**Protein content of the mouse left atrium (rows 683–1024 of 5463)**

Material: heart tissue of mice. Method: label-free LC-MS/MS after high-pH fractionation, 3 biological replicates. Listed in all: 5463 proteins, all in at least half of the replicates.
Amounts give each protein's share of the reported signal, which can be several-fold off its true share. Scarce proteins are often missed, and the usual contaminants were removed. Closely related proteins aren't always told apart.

rank	symbol	description	amount (ppm)
683	Pkp2	Plakophilin-2	210
684	Atp9a	ATPase, class II, type 9A	210
685	Mthfd1	C-1-tetrahydrofolate synthase, cytoplasmic	210
686	Pdlim1	PDZ and LIM domain protein 1	210
687	Mvp	Major vault protein	210
688	Ppa1	Inorganic pyrophosphatase	210
689	Actn1	Alpha-actinin-1	210
690	Gmpr	GMP reductase 1	210
691	Rbp1	Retinol-binding protein 1	210
692	Auh	AU RNA binding protein/enoyl-coenzyme A hydratase	210
693	"SEPT7"	septin 7	210
694	Gcdh	glutaryl-Coenzyme A dehydrogenase	210
695	Rpl26	Large ribosomal subunit protein uL24	210
696	Uso1	General vesicular transport factor p115	210
697	Mtch2	Mitochondrial carrier homolog 2	210
698	Gpc1	Glypican-1	210
699	Anxa3	Annexin A3	200
700	Bcl2l13	Bcl-2-like protein 13	200
701	Rab2a	Ras-related protein Rab-2A	200
702	Ube2l3	ubiquitin-conjugating enzyme E2L 3	200
703	Ctsb	Cathepsin B	200
704	Hspb2	Heat shock protein beta-2	200
705	Itih1	Inter-alpha-trypsin inhibitor heavy chain H1	200
706	Atp5mk	ATP synthase F(0) complex subunit k, mitochondrial	200
707	Pdk2	[Pyruvate dehydrogenase (acetyl-transferring)] kinase isozyme 2, mitochondrial	200
708	Hnrnpl	heterogeneous nuclear ribonucleoprotein L	200
709	Asph	Aspartyl/asparaginyl beta-hydroxylase	200
710	Taco1	Translational activator of cytochrome c oxidase 1	200
711	Dag1	Dystroglycan 1	200
712	Arcn1	Coatomer subunit delta	200
713	Hyou1	Hypoxia up-regulated protein 1	200
714	Lgals3	lectin, galactose binding, soluble 3	190
715	Golga4	Golgin subfamily A member 4	190
716	Psmb1	Proteasome subunit beta type-1	190
717	Nexn	Nexilin	190
718	Rtn4ip1	reticulon 4 interacting protein 1	190
719	Cluh	clustered mitochondria (cluA/CLU1) homolog	190
720	Qars1	Glutamine--tRNA ligase	190
721	Rpl32	Large ribosomal subunit protein eL32	190
722	Pacsin2	Protein kinase C and casein kinase substrate in neurons protein 2	190
723	Nampt	Nicotinamide phosphoribosyltransferase	190
724	Erp44	Endoplasmic reticulum resident protein 44	190
725	Cndp2	Cytosolic non-specific dipeptidase	190
726	Cox6a2	Cytochrome c oxidase subunit 6A2, mitochondrial	190
727	Impa1	inositol (myo)-1(or 4)-monophosphatase 1	190
728	H1-4	Histone H1.4	190
729	Rpl15	Large ribosomal subunit protein eL15	190
730	Rpl19	Large ribosomal subunit protein eL19	190
731	Fundc2	FUN14 domain-containing protein 2	190
732	Ola1	Obg-like ATPase 1	190
733	Iqgap1	Ras GTPase-activating-like protein IQGAP1	190
734	Tpp2	Tripeptidyl-peptidase 2	190
735	Hnrnph1	heterogeneous nuclear ribonucleoprotein H1	190
736	Jph2	Junctophilin-2	190
737	C5	Complement C5	180
738	Rpl30	Large ribosomal subunit protein eL30	180
739	Hnrnpd	Heterogeneous nuclear ribonucleoprotein D0	180
740	Ddx5	DEAD (Asp-Glu-Ala-Asp) box polypeptide 5	180
741	Myo1c	Unconventional myosin-Ic	180
742	Sgca	Alpha-sarcoglycan	180
743	Apobec2	C->U-editing enzyme APOBEC-2	180
744	Palld	Palladin	180
745	Kif21a	Kinesin-like protein KIF21A	180
746	Rps14	Small ribosomal subunit protein uS11	180
747	Glg1	Golgi apparatus protein 1	180
748	Itpa	Inosine triphosphate pyrophosphatase	180
749	Fasn	Fatty acid synthase	180
750	Glrx3	Glutaredoxin-3	180
751	Bckdha	branched chain ketoacid dehydrogenase E1, alpha polypeptide	180
752	Ppp2ca	Serine/threonine-protein phosphatase 2A catalytic subunit alpha isoform	180
753	Hp	Haptoglobin	180
754	Anxa4	Annexin A4	180
755	Rars1	Arginine--tRNA ligase, cytoplasmic	180
756	Rab11b/Rab11a	Ras-related protein Rab-11B	180
757	Apoc1	Apolipoprotein C-I	180
758	Abhd11	sn-1-specific diacylglycerol lipase ABHD11	180
759	Cox7b	Cytochrome c oxidase subunit 7B, mitochondrial	180
760	Ddx39b	Spliceosome RNA helicase Ddx39b	180
761	Ptms	Parathymosin	180
762	Aimp1	aminoacyl tRNA synthetase complex-interacting multifunctional protein 1	180
763	Mypn	Myopalladin	180
764	Afm	Afamin	180
765	Tmed10	Transmembrane emp24 domain-containing protein 10	180
766	Rps11	Small ribosomal subunit protein uS17	180
767	Gnb1	Guanine nucleotide-binding protein G(I)/G(S)/G(T) subunit beta-1	170
768	Mtx2	Metaxin-2	170
769	Fxr1	RNA-binding protein FXR1	170
770	Pura	Transcriptional activator protein Pur-alpha	170
771	Gnai2	Guanine nucleotide-binding protein G(i) subunit alpha-2	170
772	Psma3	Proteasome subunit alpha type-3	170
773	Nap1l4	Nucleosome assembly protein 1-like 4	170
774	Acy3	N-acyl-aromatic-L-amino acid amidohydrolase (carboxylate-forming)	170
775	Gda	Guanine deaminase	170
776	Plin3	Perilipin-3	170
777	Rpl27	Large ribosomal subunit protein eL27	170
778	Manf	Mesencephalic astrocyte-derived neurotrophic factor	170
779	Fbln5	Fibulin-5	170
780	Rps17	Small ribosomal subunit protein eS17	170
781	Nono	Non-POU domain-containing octamer-binding protein	170
782	Rpl18	ribosomal protein L18	170
783	Mrpl12	Large ribosomal subunit protein bL12m	170
784	Fyco1	FYVE and coiled-coil domain-containing protein 1	170
785	Actr1a	Alpha-centractin	170
786	Cyb5a	Cytochrome b5	170
787	Ptgr2	Prostaglandin reductase 2	170
788	Fkbp3	Peptidyl-prolyl cis-trans isomerase FKBP3	170
789	Psmd4	26S proteasome non-ATPase regulatory subunit 4	170
790	Tomm70	Mitochondrial import receptor subunit TOM70	170
791	Tsfm	Elongation factor Ts, mitochondrial	170
792	Gars1	Glycine--tRNA ligase	170
793	Dhrs11	Dehydrogenase/reductase SDR family member 11	170
794	Cttn	Src substrate cortactin	170
795	Copb2	Coatomer subunit beta'	170
796	Pmpcb	Mitochondrial-processing peptidase subunit beta	170
797	Qdpr	Dihydropteridine reductase	170
798	Gpx3	Glutathione peroxidase 3	170
799	Lnpep	Leucyl-cystinyl aminopeptidase	170
800	Gnao1	Guanine nucleotide-binding protein G(o) subunit alpha	170
801	Hrg	histidine-rich glycoprotein	170
802	Arpc2	Actin-related protein 2/3 complex subunit 2	170
803	Suox	Sulfite oxidase, mitochondrial	170
804	Acot9/Acot10	Acyl-coenzyme A thioesterase 9, mitochondrial	170
805	Sec23a	Protein transport protein Sec23A	170
806	Ganab	Neutral alpha-glucosidase AB	170
807	Psmd13	26S proteasome non-ATPase regulatory subunit 13	170
808	Hsd17b4	Peroxisomal multifunctional enzyme type 2	170
809	Gpd2	glycerol phosphate dehydrogenase 2, mitochondrial	170
810	Rpl9	Large ribosomal subunit protein uL6	170
811	Prkaca	cAMP-dependent protein kinase catalytic subunit alpha	160
812	Psma4	Proteasome subunit alpha type-4	160
813	Rpl27a	Large ribosomal subunit protein uL15	160
814	Txnl1	thioredoxin-like 1	160
815	Lims1	LIM and senescent cell antigen-like domains 1	160
816	Rock2	Rho-associated coiled-coil containing protein kinase 2	160
817	Eml2	Echinoderm microtubule-associated protein-like 2	160
818	Rpl34	Large ribosomal subunit protein eL34	160
819	Ptges2	Prostaglandin E synthase 2	160
820	Col14a1	collagen, type XIV, alpha 1	160
821	Myh9	Myosin-9	160
822	Rmdn1	Regulator of microtubule dynamics protein 1	160
823	Serpinb6b	serine (or cysteine) peptidase inhibitor, clade B, member 6b	160
824	Lman1	Protein ERGIC-53	160
825	Dnaja4	DnaJ homolog subfamily A member 4	160
826	Msrb2	Methionine-R-sulfoxide reductase B2, mitochondrial	160
827	Gpd1	Glycerol-3-phosphate dehydrogenase [NAD(+)], cytoplasmic	160
828	Rpl23	Large ribosomal subunit protein uL14	160
829	Fech	ferrochelatase	160
830	Wars1	Tryptophan--tRNA ligase, cytoplasmic	160
831	Atp1a2	Sodium/potassium-transporting ATPase subunit alpha-2	160
832	Sgcd	Delta-sarcoglycan	160
833	Eef1b	Elongation factor 1-beta	160
834	Ap2m1	AP-2 complex subunit mu	160
835	Rab1b	Ras-related protein Rab-1B	160
836	Arhgap1	Rho GTPase activating protein 1	160
837	Pfkl	ATP-dependent 6-phosphofructokinase, liver type	160
838	Cryz	Quinone oxidoreductase	160
839	Ap2a2	AP-2 complex subunit alpha-2	160
840	Dusp3	Dual specificity protein phosphatase 3	160
841	Txnrd1	Thioredoxin reductase 1, cytoplasmic	160
842	Gm5884	predicted pseudogene 5884	160
843	Epb41l2	Band 4.1-like protein 2	160
844	Gdi1	Rab GDP dissociation inhibitor alpha	160
845	Rab10	Ras-related protein Rab-10	160
846	Atad3a	ATPase family AAA domain-containing protein 3A	160
847	Septin2	Septin-2	160
848	Akr7a2	Aflatoxin B1 aldehyde reductase member 2	160
849	Lrp1	low density lipoprotein receptor-related protein 1	160
850	Cox7c	Cytochrome c oxidase subunit 7C, mitochondrial	160
851	Abat	4-aminobutyrate aminotransferase, mitochondrial	160
852	Rpl31	Large ribosomal subunit protein eL31	160
853	Ephx1	Epoxide hydrolase 1	160
854	Phpt1	14 kDa phosphohistidine phosphatase	160
855	Egfr	Epidermal growth factor receptor	150
856	Ppid	Peptidyl-prolyl cis-trans isomerase D	150
857	Afg1l	AFG1-like ATPase	150
858	Coq7	NADPH-dependent 3-demethoxyubiquinone 3-hydroxylase, mitochondrial	150
859	Dsg2	Desmoglein-2	150
860	Copb1	Coatomer subunit beta	150
861	Mpc1	Mitochondrial pyruvate carrier 1	150
862	RTRAF	RNA transcription, translation and transport factor protein	150
863	Cltb	Clathrin light chain B	150
864	Shmt2	Serine hydroxymethyltransferase, mitochondrial	150
865	Copg1	Coatomer subunit gamma-1	150
866	Cobll1	Cobl-like 1	150
867	Ddost	Dolichyl-diphosphooligosaccharide--protein glycosyltransferase 48 kDa subunit	150
868	Bcap31	B-cell receptor-associated protein 31	150
869	Ptgr3	Prostaglandin reductase-3	150
870	Naxe	NAD(P)H-hydrate epimerase	150
871	Blmh	Bleomycin hydrolase	150
872	Hsd17b8	(3R)-3-hydroxyacyl-CoA dehydrogenase	150
873	Sirt5	NAD-dependent protein deacylase sirtuin-5, mitochondrial	150
874	C8a	Complement component C8 alpha chain	150
875	Prelp	Prolargin	150
876	Rps26	Small ribosomal subunit protein eS26	150
877	Psmd7	26S proteasome non-ATPase regulatory subunit 7	150
878	Pgp	Glycerol-3-phosphate phosphatase	150
879	Pafah1b1	Platelet-activating factor acetylhydrolase IB subunit beta	150
880	Hp1bp3	heterochromatin protein 1, binding protein 3	150
881	Atp6v1a	V-type proton ATPase catalytic subunit A	150
882	Cavin4	Caveolae-associated protein 4	150
883	Timm9	Mitochondrial import inner membrane translocase subunit Tim9	150
884	Oplah	5-oxoprolinase	150
885	Ociad1	OCIA domain-containing protein 1	150
886	Klhl41	Kelch-like protein 41	150
887	Pdk1	[Pyruvate dehydrogenase (acetyl-transferring)] kinase isozyme 1, mitochondrial	150
888	Prep	Prolyl endopeptidase	150
889	Nfs1	Cysteine desulfurase	150
890	Rpl24	Large ribosomal subunit protein eL24	150
891	Ahnak2	AHNAK nucleoprotein 2	150
892	Stat3	Signal transducer and activator of transcription 3	150
893	Hmgcl	Hydroxymethylglutaryl-CoA lyase, mitochondrial	150
894	Cul5	cullin 5	150
895	Coq5	2-methoxy-6-polyprenyl-1,4-benzoquinol methylase, mitochondrial	150
896	Rpl11	Large ribosomal subunit protein uL5	150
897	Nsf	Vesicle-fusing ATPase	150
898	Ppp1r12b	protein phosphatase 1, regulatory (inhibitor) subunit 12B	140
899	Isoc1	Isochorismatase domain-containing protein 1	140
900	Trim55	Tripartite motif-containing 55	140
901	Serpinf2	Alpha-2-antiplasmin	140
902	Prkar2a	protein kinase, cAMP dependent regulatory, type II alpha	140
903	Eci2	Enoyl-CoA delta isomerase 2	140
904	Rps21	Small ribosomal subunit protein eS21	140
905	Capzb	F-actin-capping protein subunit beta	140
906	Uggt1	UDP-glucose:glycoprotein glucosyltransferase 1	140
907	Psmb6	Proteasome subunit beta type-6	140
908	Msra	Mitochondrial peptide methionine sulfoxide reductase	140
909	Rpl28	Large ribosomal subunit protein eL28	140
910	Sec22b	Vesicle-trafficking protein SEC22b	140
911	Nherf1	Na(+)/H(+) exchange regulatory cofactor NHE-RF1	140
912	Gspt1	Eukaryotic peptide chain release factor GTP-binding subunit ERF3A	140
913	Mapre1	Microtubule-associated protein RP/EB family member 1	140
914	Bgn	Biglycan	140
915	Mtap	S-methyl-5'-thioadenosine phosphorylase	140
916	Etf1	Eukaryotic peptide chain release factor subunit 1	140
917	Usp14	Ubiquitin carboxyl-terminal hydrolase 14	140
918	Gk	Glycerol kinase	140
919	Add1	Alpha-adducin	140
920	Ecpas	Proteasome adapter and scaffold protein ECM29	140
921	Eloc	Elongin-C	140
922	Sacm1l	Phosphatidylinositol-3-phosphatase SAC1	140
923	Tfrc	Transferrin receptor protein 1	140
924	Tpm3-rs7	tropomyosin 3, related sequence 7	140
925	Gpx4	Phospholipid hydroperoxide glutathione peroxidase GPX4	140
926	Sgcb	Beta-sarcoglycan	140
927	Strap	Serine-threonine kinase receptor-associated protein	140
928	Psme2	Proteasome activator complex subunit 2	140
929	Perm1	PGC-1 and ERR-induced regulator in muscle protein 1	140
930	Sumo2	Small ubiquitin-related modifier 2	140
931	Acacb	Acetyl-CoA carboxylase 2	140
932	Hspb7	Heat shock protein beta-7	130
933	Lrpap1	Alpha-2-macroglobulin receptor-associated protein	130
934	Cfi	Complement factor I	130
935	Cox7a2	Cytochrome c oxidase subunit 7A2, mitochondrial	130
936	Fahd1	Oxaloacetate tautomerase FAHD1, mitochondrial	130
937	Chchd2	Coiled-coil-helix-coiled-coil-helix domain-containing protein 2	130
938	Gstm5	Glutathione S-transferase Mu 5	130
939	Ahsa1	Activator of 90 kDa heat shock protein ATPase homolog 1	130
940	Cbr4	3-oxoacyl-[acyl-carrier-protein] reductase	130
941	Rab21	Ras-related protein Rab-21	130
942	Iars1	Isoleucine--tRNA ligase, cytoplasmic	130
943	Abcb8	Mitochondrial potassium channel ATP-binding subunit	130
944	Timm50	Mitochondrial import inner membrane translocase subunit TIM50	130
945	Ranbp1	Ran-specific GTPase-activating protein	130
946	Coq6	Ubiquinone biosynthesis monooxygenase COQ6, mitochondrial	130
947	Eif3c	Eukaryotic translation initiation factor 3 subunit C	130
948	Vps13c	Intermembrane lipid transfer protein VPS13C	130
949	Yars1	Tyrosine--tRNA ligase, cytoplasmic	130
950	Psmb5	Proteasome subunit beta type-5	130
951	Vps26a	Vacuolar protein sorting-associated protein 26A	130
952	Cald1	caldesmon 1	130
953	Nudc	Nuclear migration protein nudC	130
954	Col6a6	Collagen alpha-6(VI) chain	130
955	Psmd6	26S proteasome non-ATPase regulatory subunit 6	130
956	Tpr	Nucleoprotein TPR	130
957	Blvra	Biliverdin reductase A	130
958	Eif2s3x	Eukaryotic translation initiation factor 2 subunit 3, X-linked	130
959	Ipo5	Importin-5	130
960	Lrg1	leucine-rich alpha-2-glycoprotein 1	130
961	Eif4a2	Eukaryotic initiation factor 4A-II	130
962	Ethe1	Persulfide dioxygenase ETHE1, mitochondrial	130
963	Stom	Stomatin	130
964	Psmb2	Proteasome subunit beta type-2	130
965	Hdhd2	Haloacid dehalogenase-like hydrolase domain-containing protein 2	130
966	Golgb1	golgi autoantigen, golgin subfamily b, macrogolgin 1	130
967	Plaa	Phospholipase A-2-activating protein	130
968	Gps1	G protein pathway suppressor 1	130
969	Bpnt1	3'(2'),5'-bisphosphate nucleotidase 1	130
970	Comt	Catechol O-methyltransferase	130
971	Cops2	COP9 signalosome complex subunit 2	130
972	Farsb	Phenylalanine--tRNA ligase beta subunit	130
973	Micos10	MICOS complex subunit Mic10	130
974	Rps25	Small ribosomal subunit protein eS25	130
975	Osbp	Oxysterol-binding protein 1	130
976	Ybx1	Y-box-binding protein 1	130
977	Bzw2	eIF5-mimic protein 1	130
978	Pacs1	Phosphofurin acidic cluster sorting protein 1	130
979	Flot2	Flotillin-2	130
980	Arpc1b	Actin-related protein 2/3 complex subunit 1B	130
981	Slirp	SRA stem-loop-interacting RNA-binding protein, mitochondrial	130
982	G3bp1	Ras GTPase-activating protein-binding protein 1	130
983	Nit2	Omega-amidase NIT2	130
984	Arf1/Arf3	ADP-ribosylation factor 1	120
985	C8b	Complement component C8 beta chain	120
986	Fth1	Ferritin heavy chain	120
987	Ddah2	Putative hydrolase DDAH2	120
988	Picalm	Phosphatidylinositol-binding clathrin assembly protein	120
989	Eea1	Early endosome antigen 1	120
990	Rras	Ras-related protein R-Ras	120
991	Clic1	Chloride intracellular channel protein 1	120
992	Zyx	Zyxin	120
993	Naxd	carbohydrate kinase domain containing	120
994	Khdrbs1	KH domain-containing, RNA-binding, signal transduction-associated protein 1	120
995	Huwe1	HECT, UBA and WWE domain containing 1	120
996	Pfkp	ATP-dependent 6-phosphofructokinase, platelet type	120
997	Eif2s1	Eukaryotic translation initiation factor 2 subunit 1	120
998	Capn1	Calpain-1 catalytic subunit	120
999	Sar1a	SAR1 gene homolog A (S. cerevisiae)	120
1000	Hnrnpc	Heterogeneous nuclear ribonucleoproteins C1/C2	120
1001	Vtn	Vitronectin	120
1002	Cst3	Cystatin-C	120
1003	Mecr	Enoyl-[acyl-carrier-protein] reductase, mitochondrial	120
1004	Vars1	Valine--tRNA ligase	120
1005	Cfd	Complement factor D	120
1006	Adh1	Alcohol dehydrogenase 1	120
1007	Flot1	Flotillin-1	120
1008	Xdh	Xanthine dehydrogenase/oxidase	120
1009	Cilp2	Cartilage intermediate layer protein 2	120
1010	Metap2	Methionine aminopeptidase 2	120
1011	Abracl	ABRA C-terminal like	120
1012	Srsf3	Serine/arginine-rich splicing factor 3	120
1013	Actr2	Actin-related protein 2	120
1014	Rtn2	Reticulon-2	120
1015	Pak2	Serine/threonine-protein kinase PAK 2	120
1016	Rtn4	Reticulon-4	120
1017	Me1	NADP-dependent malic enzyme	120
1018	Glrx	Glutaredoxin-1	120
1019	Endog	Endonuclease G, mitochondrial	120
1020	Txnrd2	thioredoxin reductase 2	120
1021	Spag9	C-Jun-amino-terminal kinase-interacting protein 4	120
1022	Snx3	sorting nexin 3	120
1023	Lama4	Laminin subunit alpha-4	120
1024	Pdk4	[Pyruvate dehydrogenase (acetyl-transferring)] kinase isozyme 4, mitochondrial	120